# Heat shock protein 22E (HSP22E), Chlamydomonas reinhardtii

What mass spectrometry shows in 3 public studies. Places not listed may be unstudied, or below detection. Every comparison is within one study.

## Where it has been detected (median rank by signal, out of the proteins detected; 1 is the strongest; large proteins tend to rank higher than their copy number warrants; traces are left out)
• cultured cells | #1500 of 2400 (2 studies, 860 to 2200)

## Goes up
• 0.2 M NaCl for 18 h vs time-matched control without added NaCl, in cultures of Chlamydomonas reinhardtii low-starch strain CC-4325 sta1-1 grown in TAP medium: 1.5-fold (n=2)
• 0.2 M NaCl for 18 h vs onset of NaCl stress (0 h), in cultures of Chlamydomonas reinhardtii low-starch strain CC-4325 sta1-1 grown in TAP medium: 1.6-fold (n=2)